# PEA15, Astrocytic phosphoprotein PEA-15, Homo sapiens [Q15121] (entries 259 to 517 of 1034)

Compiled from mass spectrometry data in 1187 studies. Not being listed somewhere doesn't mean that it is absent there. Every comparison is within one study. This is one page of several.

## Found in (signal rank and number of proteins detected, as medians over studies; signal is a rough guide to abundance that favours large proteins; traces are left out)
• iPSC-derived microglia  rank 1100 of 4800 (4 studies, 430 to 4400)
• induced neurons  rank 1400 of 6700 (4 studies, 1100 to 2400)
• menstrual blood-derived mesenchymal stem cells  rank 590 of 1300 (1 study)
• SaOS-2 cells  rank 1200 of 5400 (2 studies, 700 to 1800)
• BeWo b30 cells  rank 1100 of 4000 (1 study)
• Panc-1 cells  rank 1300 of 6200 (6 studies, 560 to 3700)
• outer foreskin  rank 420 of 600 (1 study)
• U251 cells  rank 1200 of 5400 (3 studies, 680 to 4200)
• N/TERT keratinocytes  rank 1200 of 4700 (1 study)
• seminal vesicle  rank 730 of 1800 (1 study)
• RPTEC/TERT1 cells  rank 1100 of 4000 (1 study)
• stratum corneum  rank 1000 of 3500 (1 study)
• germinal vesicle oocytes  rank 1300 of 6000 (1 study)
• WM239A cells  rank 1500 of 7200 (1 study)
• vertebra bone marrow  rank 1300 of 5400 (1 study)
• iPSC-derived neuronal cells  rank 1500 of 7600 (1 study)
• oral squamous cell carcinoma tissue  rank 710 of 1700 (1 study)
• left ventricle myocardium  rank 890 of 2700 (1 study)
• thyroid gland  rank 1100 of 4100 (2 studies, 900 to 1300)
• HGEK-16 gingival keratinocytes (Homo sapiens with Aggregatibacter aphrophilus)  rank 1000 of 3300 (1 study)
• left atrium  rank 1300 of 5300 (1 study)
• Flp-In 293 cells  rank 1500 of 7700 (1 study)
• SK-OV-3 cells  rank 1100 of 3900 (5 studies, 820 to 2100)
• SiHa cells (Homo sapiens with Human papillomavirus type 16)  rank 1100 of 3900 (1 study)
• frontal lobe  rank 950 of 3000 (1 study)
• pericytes (Homo sapiens with Human immunodeficiency virus 1 with Severe acute respiratory syndrome coronavirus 2)  rank 1400 of 6500 (1 study)
• UM-UC-3 cells  rank 1300 of 5200 (1 study)
• coronary artery  rank 520 of 880 (1 study)
• myotubes  rank 890 of 2500 (3 studies, 430 to 950)
• U-87 MG cells  rank 1300 of 5200 (4 studies, 970 to 1600)
• HEK293A cells  rank 1200 of 4400 (1 study)
• SK-HEP-1 cells  rank 1100 of 3600 (1 study)
• pancreatic neuroendocrine neoplasm  rank 1500 of 7000 (1 study)
• seminal plasma  rank 500 of 780 (1 study)
• skin  rank 1100 of 3600 (8 studies, middle half 940 to 1200)
• prostate  rank 910 of 2500 (3 studies, 620 to 1600)
• stem cell-derived islets  rank 1200 of 4700 (1 study)
• prostate cancer organoids  rank 1500 of 7100 (1 study)
• SNU-C5 cells (Homo sapiens with Escherichia coli)  rank 1700 of 9100 (1 study)
• HGEK-16 gingival keratinocytes  rank 1000 of 3100 (1 study)
• HMC3 cells  rank 1600 of 8100 (2 studies, 1100 to 2100)
• epithelial cells  rank 980 of 2900 (1 study)
• right atrium  rank 1300 of 5200 (2 studies, 1200 to 1400)
• DAOY cells  rank 1400 of 5900 (2 studies, 1200 to 1600)
• MM.1S cells  rank 1300 of 5400 (7 studies, 960 to 3500)
• meninges  rank 960 of 2800 (2 studies, 790 to 1100)
• ARPE-19 cells  rank 1500 of 6600 (2 studies, 1100 to 1900)
• lung  rank 1100 of 3400 (9 studies, middle half 860 to 1400)
• adipocytes  rank 1100 of 3700 (2 studies, 1100 to 1200)
• HGEK-16 gingival keratinocytes (Homo sapiens with Aggregatibacter aphrophilus with Aggregatibacter actinomycetemcomitans)  rank 1100 of 3300 (1 study)
• MDA-MB-231-LM2 cells  rank 1400 of 5600 (1 study)
• OMM2.5 cells  rank 1100 of 3400 (1 study)
• hepatocyte-like cells  rank 1100 of 3300 (1 study)
• Caki-1 cells  rank 890 of 2300 (2 studies, 860 to 930)
• patient-derived glioblastoma cells  rank 1200 of 4100 (1 study)
• paraganglioma  rank 1100 of 3500 (1 study)
• LM3 cells  rank 1400 of 5300 (1 study)
• sputum  rank 820 of 1900 (2 studies, 580 to 1100)
• HaCaT cells (Homo sapiens with Human alphaherpesvirus 1)  rank 1400 of 5800 (1 study)
• NCI-H1650 cells  rank 1100 of 3300 (1 study)
• left ventricle  rank 1300 of 5000 (5 studies, 860 to 1900)
• Hep3B2.1-7 cells  rank 1500 of 6600 (1 study)
• NT2-D1 cells  rank 1300 of 4800 (1 study)
• SH-SY5Y cells  rank 1600 of 7100 (15 studies, middle half 1000 to 2300)
• fibroblastic foci  rank 980 of 2700 (1 study)
• tumor  rank 1500 of 6200 (1 study)
• 2102Ep cells  rank 1100 of 3200 (1 study)
• lung tumor  rank 1300 of 4700 (3 studies, 540 to 1600)
• hepatic stellate cells  rank 1500 of 6400 (1 study)
• granulosa cells  rank 1200 of 4000 (4 studies, 1000 to 1400)
• H4 cells  rank 1400 of 5100 (1 study)
• tumor pericytes  rank 1400 of 5600 (1 study)
• ABC-1 cells  rank 1100 of 3300 (1 study)
• cardiac organoids  rank 1400 of 5200 (2 studies, 940 to 1900)
• intestine  rank 900 of 2200 (1 study)
• SeAx cells  rank 1100 of 3500 (1 study)
• epidermis  rank 880 of 2100 (2 studies, 710 to 1100)
• T24 cells  rank 1300 of 4400 (4 studies, 750 to 1500)
• SK-N-BE(2)-C cells  rank 1300 of 4700 (1 study)
• SNU-C5 cells  rank 1700 of 8000 (1 study)
• MDA-MB-231 cells  rank 1300 of 4200 (33 studies, middle half 940 to 2000)
• RKO cells  rank 1500 of 5900 (7 studies, 780 to 2700)
• iPSC-derived neural cells  rank 1800 of 8300 (1 study)
• trophoblast stem cells  rank 1400 of 5200 (2 studies, 1300 to 1600)
• placenta  rank 880 of 2000 (2 studies, 730 to 1000)
• thyroid  rank 860 of 1900 (1 study)
• SK-MEL-28 cells  rank 1700 of 7000 (2 studies, 1300 to 2000)
• breast  rank 1300 of 4200 (4 studies, 580 to 2200)
• A-498 cells  rank 1500 of 5300 (2 studies, 1100 to 1900)
• induced pluripotent stem cells  rank 1700 of 7200 (15 studies, middle half 1300 to 2800)
• LX-2 cells  rank 1700 of 7300 (2 studies, 750 to 2700)
• MelJuSo cells  rank 1400 of 5000 (2 studies, 1200 to 1600)
• BT-20 cells  rank 1600 of 6000 (2 studies, 390 to 2700)
• neural stem cell spheroids  rank 1000 of 2600 (1 study)
• myocardium  rank 1100 of 2800 (1 study)
• HFFF2 cells  rank 1600 of 6700 (1 study)
• Huh7 xenograft tumor (Homo sapiens with Mus musculus)  rank 1400 of 4400 (1 study)
• tonsil  rank 1200 of 3600 (2 studies, 970 to 1500)
• BT40 cells  rank 1400 of 4600 (1 study)
• dermis  rank 1000 of 2500 (2 studies, 770 to 1300)
• meibomian gland carcinoma cells  rank 1300 of 3800 (1 study)
• ChiPS4 cells  rank 1300 of 3900 (1 study)
• A375 cells  rank 1600 of 5800 (15 studies, middle half 870 to 2000)
• 2-cell embryo  rank 1600 of 6100 (1 study)
• MD55A3 cells  rank 1800 of 7700 (1 study)
• pericytes (Homo sapiens with Severe acute respiratory syndrome coronavirus 2)  rank 1700 of 6500 (1 study)
• breast tumor  rank 1200 of 3200 (7 studies, 330 to 1600)
• MCF7 and T47D cells  rank 1800 of 7400 (1 study)
• anus  rank 1100 of 2600 (1 study)
• RPMI-8226 cells  rank 1600 of 6200 (2 studies, 1400 to 1900)
• iPSC-derived neural stem cells (Homo sapiens with Zika virus)  rank 810 of 1500 (1 study)
• HaCaT cells  rank 1500 of 4900 (6 studies, 870 to 2200)
• articular chondrocytes  rank 1300 of 4000 (2 studies, 190 to 2500)
• colon  rank 1400 of 4300 (6 studies, 1100 to 2400)
• endothelial cells  rank 1400 of 4300 (1 study)
• AMO-1 cells  rank 1300 of 3900 (2 studies, 1100 to 1600)
• HPNE cells  rank 1500 of 4900 (1 study)
• SCaBER cells  rank 1600 of 5400 (1 study)
• HFFF-TERT fibroblasts  rank 1800 of 6900 (2 studies, 1300 to 2200)
• HFFF-TERT fibroblasts (Homo sapiens with Vaccinia virus)  rank 1800 of 6900 (2 studies, 1400 to 2100)
• internal thoracic artery endothelial cells  rank 1200 of 3000 (1 study)
• limbal epithelial stem cells  rank 1400 of 4100 (1 study)
• breast cell lines  rank 1000 of 2300 (1 study)
• iPSC-derived cardiac cells  rank 1800 of 6800 (1 study)
• NIH:OVCAR-3 cells  rank 1500 of 4900 (1 study)
• SU-DIPGXIII cells  rank 1100 of 2600 (1 study)
• pancreatic cancer cells  rank 1800 of 7000 (2 studies, 710 to 2900)
• LPS141 cells  rank 1800 of 6600 (1 study)
• DKFZ-BT40 cells  rank 1600 of 5600 (1 study)
• heart left ventricle  rank 1400 of 4300 (4 studies, 630 to 2500)
• cortical plate  rank 1100 of 2600 (1 study)
• skull bone marrow  rank 1400 of 4300 (1 study)
• blood platelets  rank 1200 of 3200 (3 studies, 990 to 1800)
• liver sinusoidal endothelial cells  rank 1800 of 6800 (1 study)
• MO3.13 cells  rank 1200 of 3200 (1 study)
• gastric tumor tissue  rank 860 of 1500 (1 study)
• iPSC-derived astrocytes  rank 1800 of 6800 (4 studies, 710 to 4600)
• leukemic stem/progenitor cells  rank 2000 of 7800 (1 study)
• Ishikawa cells  rank 1600 of 5400 (2 studies, 1300 to 2000)
• keratinocytes  rank 1500 of 4200 (5 studies, 300 to 2400)
• liver metastasis  rank 1900 of 7000 (1 study)
• Huh-7 Lunet cells  rank 1200 of 2700 (1 study)
• adrenal gland  rank 1700 of 5600 (2 studies, 1600 to 1700)
• amniotic fluid cells  rank 1100 of 2200 (2 studies, 980 to 1200)
• OE33 cells  rank 1500 of 4600 (2 studies, 680 to 2400)
• H460 cells  rank 1800 of 6500 (1 study)
• PC-3 cells  rank 1900 of 6600 (8 studies, middle half 1700 to 2400)
• lentoid bodies  rank 2100 of 8700 (1 study)
• A549 cells (Homo sapiens with Severe acute respiratory syndrome coronavirus 2)  rank 1500 of 4500 (3 studies, 1000 to 2800)
• pancreatic islets  rank 1600 of 4700 (3 studies, 820 to 3000)
• SQ20B cells  rank 1300 of 3200 (1 study)
• spleen  rank 1300 of 3200 (1 study)
• stem cell-derived cardiomyocyte aggregates  rank 1400 of 4000 (1 study)
• SUM159PT cells  rank 1700 of 5600 (5 studies, 1100 to 2600)
• HMEC-1 cells  rank 1300 of 3300 (1 study)
• BT-474 cells  rank 1800 of 5800 (4 studies, 840 to 3100)
• T47D cells  rank 1600 of 4800 (7 studies, 1000 to 2800)
• NB1 cells  rank 2100 of 8300 (2 studies, 990 to 3300)
• differentiated SH-SY5Y cells  rank 850 of 1300 (1 study)
• HEK293T cells (Homo sapiens with Severe acute respiratory syndrome coronavirus 2)  rank 1700 of 5200 (1 study)
• COR-L24 cells  rank 2200 of 8500 (1 study)
• pericytes  rank 1900 of 6500 (1 study)
• platelets  rank 1200 of 2800 (2 studies, 860 to 1600)
• 1BR3-hTERT cells  rank 2000 of 7400 (1 study)
• stem cell-derived cerebral organoids  rank 1800 of 5600 (1 study)
• BT-549 cells  rank 1800 of 5900 (4 studies, 1300 to 3200)
• choroid plexus organoids  rank 1900 of 6300 (1 study)
• colon cancer cells  rank 1900 of 6100 (1 study)
• bronchoalveolar lavage fluid  rank 1000 of 1900 (2 studies, 900 to 1200)
• cartilage chondrocytes  rank 1300 of 3100 (1 study)
• alveolar type 2 epithelial cells  rank 1200 of 2600 (1 study)
• Calu-3 cells (Homo sapiens with Severe acute respiratory syndrome coronavirus 2)  rank 2100 of 7400 (4 studies, 920 to 3600)
• skeletal muscle  rank 1300 of 2700 (3 studies, 960 to 1600)
• iPSC-derived neurons  rank 2000 of 6800 (4 studies, 750 to 3400)
• sperm  rank 1500 of 4000 (3 studies, 360 to 1900)
• ES-2 cells  rank 1700 of 4800 (1 study)
• MOLM-13 cells  rank 2100 of 7600 (2 studies, 1900 to 2300)
• Hs 766T cells  rank 1100 of 2100 (1 study)
• epidermal keratinocytes  rank 1200 of 2600 (2 studies, 370 to 2100)
• MCF10A cells  rank 1600 of 4500 (8 studies, middle half 1200 to 2300)
• monocytes  rank 1300 of 3000 (3 studies, 680 to 1700)
• SCC61 cells  rank 1400 of 3300 (1 study)
• WM-266-4 cells  rank 1200 of 2500 (1 study)
• dermal lymphatic endothelial cells  rank 1700 of 4600 (1 study)
• iPSC-derived cardiomyocyte differentiation culture  rank 1600 of 4400 (1 study)
• right atrial appendage  rank 1600 of 3900 (1 study)
• PL45 cells  rank 1200 of 2500 (1 study)
• HT-1080 cells  rank 1800 of 5000 (5 studies, 610 to 3300)
• muscle-tendon tissue  rank 1400 of 3000 (1 study)
• CD34+ hematopoietic stem/progenitor cells  rank 2100 of 7000 (1 study)
• temporal artery  rank 1600 of 4200 (1 study)
• VCaP cells  rank 2000 of 6300 (2 studies)
• colon mucosa  rank 1400 of 3300 (3 studies, 570 to 1800)
• skeletal muscle myotubes  rank 1500 of 3400 (2 studies, 1100 to 1900)
• A549 cells (Homo sapiens with Simian adenovirus Y25 with Severe acute respiratory syndrome coronavirus 2)  rank 2000 of 6400 (1 study)
• SK-MEL-239 cells  rank 1700 of 4700 (1 study)
• MV4-11 cells  rank 2000 of 6000 (5 studies, 1500 to 4000)
• 22Rv1 cells  rank 1800 of 5200 (7 studies, 190 to 3500)
• neuroblastoma cells  rank 1200 of 2300 (2 studies, 200 to 2300)
• colorectal tumor  rank 1600 of 4000 (5 studies, 580 to 2800)
• PL-21 cells  rank 1900 of 5700 (1 study)
• Caki-2 cells  rank 1500 of 3300 (1 study)
• HK-2 cells  rank 1800 of 4600 (2 studies, 620 to 2900)
• OCI-AML3 cells  rank 1600 of 4100 (3 studies, 1400 to 2200)
• prostate cancer cells  rank 2400 of 8400 (2 studies, 1500 to 3300)
• brainstem organoids  rank 1400 of 3000 (1 study)
• OVSAHO cells  rank 1800 of 5000 (1 study)
• U1 cells (Homo sapiens with Human immunodeficiency virus 1)  rank 2100 of 6400 (1 study)
• B cells  rank 1800 of 4900 (2 studies, 840 to 2800)
• H226 cells  rank 1500 of 3100 (1 study)
• 143B cells  rank 1700 of 4500 (1 study)
• blastocyst  rank 2000 of 5800 (1 study)
• alveoli  rank 970 of 1400 (1 study)
• cancer-associated fibroblasts  rank 2100 of 6700 (2 studies, 1800 to 2500)
• T2 cells  rank 1800 of 4700 (1 study)
• gastric tumor tissue immune cells  rank 1100 of 1600 (1 study)
• KMS-34 cells  rank 1800 of 4700 (1 study)
• brain organoids (Homo sapiens with Oropouche virus)  rank 1900 of 5200 (1 study)
• iPS cells  rank 1600 of 3800 (4 studies, 1100 to 2000)
• SW480 and SW620 cells  rank 1600 of 3700 (1 study)
• TIG-3 cells  rank 2200 of 6700 (1 study)
• Capan-2 cells  rank 1600 of 3700 (2 studies, 1500 to 1700)
• EBC-1 cells  rank 1900 of 5000 (2 studies, 1500 to 2200)
• RD cells  rank 2300 of 7700 (2 studies, 1200 to 3400)
• A431 cells  rank 2100 of 6200 (4 studies, 1300 to 2400)
• A549 cells  rank 2100 of 6400 (23 studies, middle half 1600 to 3500)
• carotid atherosclerotic plaque  rank 1500 of 3000 (2 studies, 560 to 2400)
• SD-1 cells  rank 2000 of 5700 (1 study)
• bone marrow stromal cells  rank 1400 of 2800 (2 studies, 550 to 2300)
• lung alveoli  rank 1100 of 1700 (1 study)
• pancreas  rank 2100 of 6200 (3 studies, 1200 to 2900)
• OPM-2 cells  rank 2400 of 8100 (1 study)
• olfactory mucosa  rank 1600 of 3300 (1 study)
• NCI-H2030 cells  rank 2000 of 5600 (2 studies, 1700 to 2300)
• JeKo-1 cells  rank 2000 of 5500 (1 study)
• neural stem cells  rank 2500 of 8400 (2 studies, 2100 to 2900)
• iPSC-derived podocytes  rank 1600 of 3400 (1 study)
• hepatic progenitor cells  rank 1600 of 3400 (1 study)
• gastric tumor stroma  rank 1100 of 1500 (1 study)
• SF188 cells  rank 1400 of 2800 (1 study)
• OE19 cells  rank 1600 of 3200 (1 study)
• EGI-1 cells  rank 2100 of 5800 (1 study)
• CFPAC-1 cells  rank 1300 of 2200 (2 studies, 1200 to 1400)
• astrocytes (Homo sapiens with Severe acute respiratory syndrome coronavirus 2)  rank 2100 of 5600 (1 study)
• SW480 cells  rank 2300 of 6900 (7 studies, 420 to 4500)
• kidney  rank 1600 of 3400 (6 studies, 1000 to 1800)
• enteroids  rank 2200 of 6300 (1 study)
• exocrine pancreas parenchyma  rank 2100 of 5900 (1 study)
• 1321N1 cells  rank 2900 of 11000 (1 study)
• RERF-LC-KJ cells  rank 1600 of 3300 (1 study)
• MCF-7 cells  rank 1900 of 4700 (25 studies, middle half 1300 to 2500)
• A549-ACE2 cells (Homo sapiens with Severe acute respiratory syndrome-related coronavirus)  rank 2100 of 5700 (1 study)
• K562 cells  rank 2300 of 6500 (14 studies, middle half 1900 to 3000)
• fibroblasts (Homo sapiens with Murine respirovirus)  rank 2400 of 7300 (1 study)
• HEK293T cells  rank 2100 of 5500 (34 studies, middle half 1500 to 2600)
• HPDE cells  rank 1400 of 2500 (1 study)
• HCT-15 cells  rank 2200 of 5900 (2 studies, 700 to 3600)
• pancreatic stroma  rank 1300 of 2000 (1 study)
• H441 cells  rank 2500 of 7700 (2 studies, 2400 to 2600)